== Polar metabolites in E12.5 mouse embryonic cerebrospinal fluid after maternal saline injection (HILIC negative mode) ==

The fluid filling the ventricles of the embryonic brain was collected from E12.5 mouse embryos whose mothers had received a saline injection three hours earlier. Methanol extracts were separated by HILIC and measured in negative ion mode on an Orbitrap mass spectrometer.

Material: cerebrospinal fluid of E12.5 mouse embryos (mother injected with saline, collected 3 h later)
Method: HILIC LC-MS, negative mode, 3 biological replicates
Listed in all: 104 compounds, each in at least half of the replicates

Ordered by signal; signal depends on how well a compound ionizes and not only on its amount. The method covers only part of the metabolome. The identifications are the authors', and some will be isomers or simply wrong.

Lactic acid
Citric acid or Isocitric acid
Pantothenic acid
Leucine or Isoleucine
Taurine
Glutamine
Phenylalanine
Arginine
Valine
Lysine
Malic acid
Palmitic acid
Isoleucine
Sulfuric acid
3-Hydroxybutyric acid or 3-Hydroxyisobutyric acid
2-Furoic acid
Proline
Histidine
Gluconic acid
Uracil
Tyrosine
Alanine
2-Hydroxybutyric acid
Tryptophan
myo-Inositol
Succinic acid
Homovanillic acid
Hypoxanthine
Methionine sulfoxide
gamma-Glu-Gln
Threonine
Creatine
Isethionic acid
N-Acetylaspartic acid
Stearic acid
4-Hydroxybenzenesulfonic acid
Oleic acid
Pyroglutamic acid
N-Acetylalanine
Homoarginine
Methyl galactoside
Cytidine
Quinolinic acid
Pseudouridine
Glycerol 3-phosphate
Hydroxyacetone phosphate
Betaine
N2-Acetylornithine
Serine
Palmitoleic acid
Glucose
Fucose
Linoleic acid
Uric acid
Asparagine
Arachidonic acid
N-Acetylserine
Hydroxyproline or 5-Aminolevulinic acid
Indolelactic acid
Fumaric acid
Pyridoxal
Glutamic acid
Indoxyl sulfate
Methionine
Ascorbic acid 2-sulfate
Inosine
Galacturonic acid
Uridine
3-Methyl-2-oxovaleric acid
3-Hydroxy-3-methylglutaric acid
Citrulline
Cysteine-glutathione disulfide
AMP
Phosphoethanolamine
Xylitol or Arabitol or Ribitol
Ornithine
Lyxose
Glycerophosphoinositol
2-Aminobutyric acid
N6-Methyllysine
UMP
LPA 16:0
N-Acetyllysine
N-Acetylphenylalanine
3-Ureidopropionic acid
Carnitine
Xanthine
Pipecolic acid
Deoxycytidine
Glutathione disulfide
Phosphocholine
Guanosine
16-Oxohexadecanoic acid
N-Acetylasparagine
2-Hydroxytetradecanoic acid
Tocopherol
2-Aminoadipic acid
Succinyladenosine
Cholic acid
Phosphoenolpyruvic acid
Fructose 1,6-bisphosphate
GDP
ADP-ribose
GDP-mannose

Lactic acid dominates, followed by citrate or isocitrate and pantothenic acid. Glutamic acid is low relative to glutamine, as is typical of CSF, where glutamate is kept scarce.